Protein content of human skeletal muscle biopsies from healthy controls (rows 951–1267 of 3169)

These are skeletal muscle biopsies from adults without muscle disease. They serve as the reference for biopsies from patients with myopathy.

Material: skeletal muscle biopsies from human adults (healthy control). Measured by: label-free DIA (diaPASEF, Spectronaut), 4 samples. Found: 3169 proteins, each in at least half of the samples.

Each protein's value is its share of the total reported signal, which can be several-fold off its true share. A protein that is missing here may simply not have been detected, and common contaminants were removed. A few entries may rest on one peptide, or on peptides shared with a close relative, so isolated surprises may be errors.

gene	description	amount (ppm)
LMNB1	Lamin-B1	46
XPNPEP1	Xaa-Pro aminopeptidase 1	46
MAP3K20	Mitogen-activated protein kinase kinase kinase 20	46
HLA-DRA	HLA class II histocompatibility antigen, DR alpha chain	46
STUB1	E3 ubiquitin-protein ligase CHIP	46
RNF123	E3 ubiquitin-protein ligase RNF123	46
SGCD	Delta-sarcoglycan	46
PCBP2	Poly(rC)-binding protein 2	45
TMED10	Transmembrane emp24 domain-containing protein 10	45
TXNRD1	Thioredoxin reductase 1, cytoplasmic	45
TPT1	Translationally-controlled tumor protein	45
REEP5	Receptor expression-enhancing protein 5	45
TIPRL	TIP41-like protein	45
RPS15A	Small ribosomal subunit protein uS8	45
TUBA8	Tubulin alpha-8 chain	45
ABCF1	ATP-binding cassette sub-family F member 1	45
CDC37	Hsp90 co-chaperone Cdc37	45
SYPL1	Synaptophysin-like protein 1	45
APOC3	Apolipoprotein C-III	45
RPL8	Large ribosomal subunit protein uL2	44
AGT	Angiotensinogen	44
CYRIB	CYFIP-related Rac1 interactor B	44
TECR	Very-long-chain enoyl-CoA reductase	44
VWF	von Willebrand factor	44
DYNLRB1	Dynein light chain roadblock-type 1	44
RAB5C	Ras-related protein Rab-5C	44
SUCLG2	Succinate--CoA ligase [GDP-forming] subunit beta, mitochondrial	44
YARS1	Tyrosine--tRNA ligase, cytoplasmic	44
DARS1	Aspartate--tRNA ligase, cytoplasmic	44
ATAD3A	ATPase family AAA domain-containing protein 3A	44
AIMP1	Aminoacyl tRNA synthase complex-interacting multifunctional protein 1	44
SH3GLB1	Endophilin-B1	44
CISD1	CDGSH iron-sulfur domain-containing protein 1	44
SAMHD1	Deoxynucleoside triphosphate triphosphohydrolase SAMHD1	44
H1-5	Histone H1.5	43
CSDE1	Cold shock domain-containing protein E1	43
RAC1	Ras-related C3 botulinum toxin substrate 1	43
MAP2K6	Dual specificity mitogen-activated protein kinase kinase 6	43
FBLN2	Fibulin-2	43
RPS20	Small ribosomal subunit protein uS10	43
NUTF2	Nuclear transport factor 2	43
RTCB	RNA-splicing ligase RtcB homolog	42
RTN4IP1	NAD(P)H oxidoreductase RTN4IP1, mitochondrial	42
PEPD	Xaa-Pro dipeptidase	42
L2HGDH	L-2-hydroxyglutarate dehydrogenase, mitochondrial	42
NDUFB3	NADH dehydrogenase [ubiquinone] 1 beta subcomplex subunit 3	42
VPS4A	Vacuolar protein sorting-associated protein 4A	42
EFTUD2	116 kDa U5 small nuclear ribonucleoprotein component	42
FARSA	Phenylalanine--tRNA ligase alpha subunit	42
FLII	Protein flightless-1 homolog	42
RPS25	Small ribosomal subunit protein eS25	42
COX7C	Cytochrome c oxidase subunit 7C, mitochondrial	42
NAXD	ATP-dependent (S)-NAD(P)H-hydrate dehydratase	42
SH3BGRL	Adapter SH3BGRL	42
CLIC1	Chloride intracellular channel protein 1	42
PGLS	6-phosphogluconolactonase	42
PTPN11	Tyrosine-protein phosphatase non-receptor type 11	41
FYCO1	FYVE and coiled-coil domain-containing protein 1	41
ATP6V1A	V-type proton ATPase catalytic subunit A	41
CPNE3	Copine-3	41
HDHD5	Haloacid dehalogenase-like hydrolase domain-containing 5	41
C9	Complement component C9	41
CALD1	Caldesmon	41
DDX5	Probable ATP-dependent RNA helicase DDX5	41
RPS8	Small ribosomal subunit protein eS8	41
IGHG3	Immunoglobulin heavy constant gamma 3	41
AZGP1	Zinc-alpha-2-glycoprotein	41
CFB	Complement factor B	41
ADHFE1	Hydroxyacid-oxoacid transhydrogenase, mitochondrial	41
EIF3E	Eukaryotic translation initiation factor 3 subunit E	41
LONP1	Lon protease homolog, mitochondrial	40
A1BG	Alpha-1B-glycoprotein	40
DCXR	L-xylulose reductase	40
SYNC	Syncoilin	40
NSF	Vesicle-fusing ATPase	40
ITIH4	Inter-alpha-trypsin inhibitor heavy chain H4	40
PRKAB2	5'-AMP-activated protein kinase subunit beta-2	40
GNG12	Guanine nucleotide-binding protein G(I)/G(S)/G(O) subunit gamma-12	40
GNAI2	Guanine nucleotide-binding protein G(i) subunit alpha-2	40
RAB18	Ras-related protein Rab-18	40
VAT1	Synaptic vesicle membrane protein VAT-1 homolog	40
LRG1	Leucine-rich alpha-2-glycoprotein	40
MCU	Calcium uniporter protein, mitochondrial	40
ACSS1	Acetyl-coenzyme A synthetase 2-like, mitochondrial	40
SRM	Spermidine synthase	40
EHBP1L1	EH domain-binding protein 1-like protein 1	39
PARP1	Poly [ADP-ribose] polymerase 1	39
ITIH1	Inter-alpha-trypsin inhibitor heavy chain H1	39
HINT2	Adenosine 5'-monophosphoramidase HINT2	39
PNPO	Pyridoxine-5'-phosphate oxidase	39
SARS1	Serine--tRNA ligase, cytoplasmic	39
RPL26	Large ribosomal subunit protein uL24	39
NIBAN1	Protein Niban 1	39
PAFAH1B1	Platelet-activating factor acetylhydrolase IB subunit beta	39
HYOU1	Hypoxia up-regulated protein 1	39
ACY1	Aminoacylase-1	38
SNTB2	Beta-2-syntrophin	38
SNX3	Sorting nexin-3	38
CDC42	Cell division control protein 42 homolog	38
NIF3L1	NIF3-like protein 1	38
SSB	Lupus La protein	38
ACADSB	Short/branched chain specific acyl-CoA dehydrogenase, mitochondrial	38
PRDX4	Peroxiredoxin-4	38
GPX4	Phospholipid hydroperoxide glutathione peroxidase GPX4	38
KLC1	Kinesin light chain 1	38
COPA	Coatomer subunit alpha	38
CUL4A	Cullin-4A	38
SLC25A24	Mitochondrial adenyl nucleotide antiporter SLC25A24	38
ALAD	Delta-aminolevulinic acid dehydratase	38
LAMA4	Laminin subunit alpha-4	38
NARS1	Asparagine--tRNA ligase, cytoplasmic	38
CPNE1	Copine-1	38
XPO1	Exportin-1	38
NAGK	N-acetyl-D-glucosamine kinase	37
TSN	Translin	37
TGM2	Protein-glutamine gamma-glutamyltransferase 2	37
APEX1	DNA repair nuclease/redox regulator APEX1	37
AARS1	Alanine--tRNA ligase, cytoplasmic	37
PRX	Periaxin	37
GALK1	Galactokinase	37
PPP3R1	Calcineurin subunit B type 1	37
CIRBP	Cold-inducible RNA-binding protein	37
SNX2	Sorting nexin-2	37
GPX3	Glutathione peroxidase 3	37
USP7	Ubiquitin carboxyl-terminal hydrolase 7	37
PARVB	Beta-parvin	37
ALDH3A2	Aldehyde dehydrogenase family 3 member A2	37
DPT	Dermatopontin	37
NLRX1	NLR family member X1	36
FAU	Ubiquitin-like FUBI-ribosomal protein eS30 fusion protein	36
FLOT2	Flotillin-2	36
LMO7	LIM domain only protein 7	36
SRSF3	Serine/arginine-rich splicing factor 3	36
NHLRC2	NHL repeat-containing protein 2	36
LGALS3BP	Galectin-3-binding protein	36
PSMB5	Proteasome subunit beta type-5	36
HNRNPAB	Heterogeneous nuclear ribonucleoprotein A/B	36
IDE	Insulin-degrading enzyme	36
RAB5B	Ras-related protein Rab-5B	36
RUVBL1	RuvB-like 1	36
BAG6	Large proline-rich protein BAG6	36
PSMC4	26S proteasome regulatory subunit 6B	36
APOD	Apolipoprotein D	36
NDUFA7	NADH dehydrogenase [ubiquinone] 1 alpha subcomplex subunit 7	36
GART	Trifunctional purine biosynthetic protein adenosine-3	36
PNP	Purine nucleoside phosphorylase	35
SCCPDH	Saccharopine dehydrogenase-like oxidoreductase	35
CAVIN2	Caveolae-associated protein 2	35
GBP2	Guanylate-binding protein 2	35
EZR	Ezrin	35
IARS1	Isoleucine--tRNA ligase, cytoplasmic	35
IDH3B	Isocitrate dehydrogenase [NAD] subunit beta, mitochondrial	35
MAP2K2	Dual specificity mitogen-activated protein kinase kinase 2	35
DDX6	Probable ATP-dependent RNA helicase DDX6	35
GPS1	COP9 signalosome complex subunit 1	34
UFL1	E3 UFM1-protein ligase 1	34
CORO1A	Coronin-1A	34
TRIM28	Transcription intermediary factor 1-beta	34
RPL11	Large ribosomal subunit protein uL5	34
HNRNPL	Heterogeneous nuclear ribonucleoprotein L	34
SKP1	S-phase kinase-associated protein 1	34
GARS1	Glycine--tRNA ligase	34
YWHAH	14-3-3 protein eta	34
RPL22	Large ribosomal subunit protein eL22	34
STOM	Stomatin	34
ARPC3	Actin-related protein 2/3 complex subunit 3	34
SRSF1	Serine/arginine-rich splicing factor 1	33
LANCL1	Glutathione S-transferase LANCL1	33
MYO18B	Unconventional myosin-XVIIIb	33
PCBD1	Pterin-4-alpha-carbinolamine dehydratase	33
PGRMC2	Membrane-associated progesterone receptor component 2	33
GNPDA1	Glucosamine-6-phosphate deaminase 1	33
VCAN	Versican core protein	33
S100A9	Protein S100-A9	33
FKBP9	Peptidyl-prolyl cis-trans isomerase FKBP9	33
DBT	Lipoamide acyltransferase component of branched-chain alpha-keto acid dehydrogenase complex, mitochondrial	33
RPS13	Small ribosomal subunit protein uS15	32
RPL28	Large ribosomal subunit protein eL28	32
CAPG	Macrophage-capping protein	32
SEPTIN11	Septin-11	32
ITIH5	Inter-alpha-trypsin inhibitor heavy chain H5	32
CTSB	Cathepsin B	32
FLOT1	Flotillin-1	32
RPL5	Large ribosomal subunit protein uL18	32
KHSRP	Far upstream element-binding protein 2	32
BCAM	Basal cell adhesion molecule	32
SLC2A1	Solute carrier family 2, facilitated glucose transporter member 1	32
NDUFB6	NADH dehydrogenase [ubiquinone] 1 beta subcomplex subunit 6	32
RPL35	Large ribosomal subunit protein uL29	32
APOA2	Apolipoprotein A-II	32
LAMP2	Lysosome-associated membrane glycoprotein 2	32
TMPO	Lamina-associated polypeptide 2, isoforms beta/gamma	32
CES2	Cocaine esterase	32
ZYX	Zyxin	32
PPP1R12B	Protein phosphatase 1 regulatory subunit 12B	32
HPRT1	Hypoxanthine-guanine phosphoribosyltransferase	32
QDPR	Dihydropteridine reductase	32
ADPRS	ADP-ribosylhydrolase ARH3	32
PRPS1	Ribose-phosphate pyrophosphokinase 1	32
MAP2K3	Dual specificity mitogen-activated protein kinase kinase 3	31
APOH	Beta-2-glycoprotein 1	31
NAA50	N-alpha-acetyltransferase 50	31
BLMH	Bleomycin hydrolase	31
COPS3	COP9 signalosome complex subunit 3	31
NTMT1	N-terminal Xaa-Pro-Lys N-methyltransferase 1	31
HARS1	Histidine--tRNA ligase, cytoplasmic	31
ARHGDIB	Rho GDP-dissociation inhibitor 2	31
STAT3	Signal transducer and activator of transcription 3	31
CFH	Complement factor H	31
UBE3A	Ubiquitin-protein ligase E3A	31
RRAS	Ras-related protein R-Ras	31
SFPQ	Splicing factor, proline- and glutamine-rich	31
NDUFS5	NADH dehydrogenase [ubiquinone] iron-sulfur protein 5	31
PUDP	Pseudouridine-5'-phosphatase	31
ISOC2	Isochorismatase domain-containing protein 2	31
MT-ATP6	ATP synthase F(0) complex subunit a	31
IDI2	Isopentenyl-diphosphate delta-isomerase 2	31
SEC22B	Vesicle-trafficking protein SEC22b	31
RUVBL2	RuvB-like 2	31
THTPA	Thiamine-triphosphatase	31
ERGIC1	Endoplasmic reticulum-Golgi intermediate compartment protein 1	31
PUF60	Poly(U)-binding-splicing factor PUF60	31
KCTD12	BTB/POZ domain-containing protein KCTD12	31
CUL1	Cullin-1	30
PAK2	Serine/threonine-protein kinase PAK 2	30
VPS29	Vacuolar protein sorting-associated protein 29	30
MOGS	Mannosyl-oligosaccharide glucosidase	30
TMT1A	Thiol S-methyltransferase TMT1A	30
PPIF	Peptidyl-prolyl cis-trans isomerase F, mitochondrial	30
RPL18	Large ribosomal subunit protein eL18	30
ELN	Elastin	30
IGHV3-72	Immunoglobulin heavy variable 3-72	30
SEPTIN7	Septin-7	30
ILF3	Interleukin enhancer-binding factor 3	30
SETD7	Histone-lysine N-methyltransferase SETD7	30
HSD17B4	Peroxisomal multifunctional enzyme type 2	30
SUN2	SUN domain-containing protein 2	30
NT5C	5'(3')-deoxyribonucleotidase, cytosolic type	30
IAH1	Isoamyl acetate-hydrolyzing esterase 1 homolog	30
PPP1R12A	Protein phosphatase 1 regulatory subunit 12A	30
EIF1	Eukaryotic translation initiation factor 1	30
SMTNL2	Smoothelin-like protein 2	30
PCBD2	Pterin-4-alpha-carbinolamine dehydratase 2	30
RPL36	Large ribosomal subunit protein eL36	29
LRRC39	Leucine-rich repeat-containing protein 39	29
PSMD4	26S proteasome non-ATPase regulatory subunit 4	29
DCAF6	DDB1- and CUL4-associated factor 6	29
CKAP4	Cytoskeleton-associated protein 4	29
COQ3	Ubiquinone biosynthesis O-methyltransferase, mitochondrial	29
TXNDC17	Thioredoxin domain-containing protein 17	29
HNRNPA3	Heterogeneous nuclear ribonucleoprotein A3	29
LMAN2	Vesicular integral-membrane protein VIP36	29
AHSG	Alpha-2-HS-glycoprotein	29
MCTS1	Malignant T-cell-amplified sequence 1	29
TAF15	TATA-binding protein-associated factor 2N	29
COMT	Catechol O-methyltransferase	29
IGKV3-20	Immunoglobulin kappa variable 3-20	29
GLRX3	Glutaredoxin-3	29
BCAP31	B-cell receptor-associated protein 31	29
SERPIND1	Heparin cofactor 2	29
PRXL2A	Peroxiredoxin-like 2A	29
RPS11	Small ribosomal subunit protein uS17	29
BCAT2	Branched-chain-amino-acid aminotransferase, mitochondrial	29
IGKV3D-11/IGKV3-11	Immunoglobulin kappa variable 3D-11	28
ATP5MK	ATP synthase F(0) complex subunit k, mitochondrial	28
UCHL5	Ubiquitin carboxyl-terminal hydrolase isozyme L5	28
EIF2S3	Eukaryotic translation initiation factor 2 subunit 3	28
FN3K	Fructosamine-3-kinase	28
PRKRA	Interferon-inducible double-stranded RNA-dependent protein kinase activator A	28
ESYT2	Extended synaptotagmin-2	28
SLC27A1	Long-chain fatty acid transport protein 1	28
RPL3L	Ribosomal protein uL3-like	28
DMAC2L	ATP synthase subunit s, mitochondrial	28
RAB21	Ras-related protein Rab-21	28
RBMX	RNA-binding motif protein, X chromosome	28
EIF3F	Eukaryotic translation initiation factor 3 subunit F	28
EIF4H	Eukaryotic translation initiation factor 4H	28
H3-3A	Histone H3.3	28
PRKG1	cGMP-dependent protein kinase 1	28
CUTC	Copper homeostasis protein cutC homolog	27
SEC31A	Protein transport protein Sec31A	27
HDHD2	Haloacid dehalogenase-like hydrolase domain-containing protein 2	27
RPS5	Small ribosomal subunit protein uS7	27
RBBP7	Histone-binding protein RBBP7	27
PLA2G4C	Cytosolic phospholipase A2 gamma	27
IDH3G	Isocitrate dehydrogenase [NAD] subunit gamma, mitochondrial	27
APRT	Adenine phosphoribosyltransferase	27
UBE2V1	Ubiquitin-conjugating enzyme E2 variant 1	27
GNAS	Guanine nucleotide-binding protein G(s) subunit alpha isoforms short	27
MAOA	Amine oxidase [flavin-containing] A	27
HDLBP	Vigilin	27
OPTN	Optineurin	27
TOLLIP	Toll-interacting protein	27
NDUFA11	NADH dehydrogenase [ubiquinone] 1 alpha subcomplex subunit 11	27
KGD4	Alpha-ketoglutarate dehydrogenase component 4	27
PIN1	Peptidyl-prolyl cis-trans isomerase NIMA-interacting 1	27
ATP1B4	Protein ATP1B4	27
HDGF	Hepatoma-derived growth factor	26
MT-CO1	Cytochrome c oxidase subunit 1	26
TARS1	Threonine--tRNA ligase 1, cytoplasmic	26
PLAA	Phospholipase A-2-activating protein	26
PLG	Plasminogen	26
ELOC	Elongin-C	26
UBE2M	NEDD8-conjugating enzyme Ubc12	26
MAT2B	Methionine adenosyltransferase 2 subunit beta	26
ATP5F1E/ATP5F1EP2	ATP synthase F(1) complex subunit epsilon, mitochondrial	26
PEA15	Astrocytic phosphoprotein PEA-15	26
EIF2S1	Eukaryotic translation initiation factor 2 subunit 1	26
NTPCR	Cancer-related nucleoside-triphosphatase	26
H3-7	Histone H3-7	26
CTSZ	Cathepsin Z	26
CTSG	Cathepsin G	26
USP9X	Ubiquitin carboxyl-terminal hydrolase 9X	26
GSTZ1	Maleylacetoacetate isomerase	26
TPP1	Tripeptidyl-peptidase 1	26
SEC13	Protein SEC13 homolog	26
USP13	Ubiquitin carboxyl-terminal hydrolase 13	26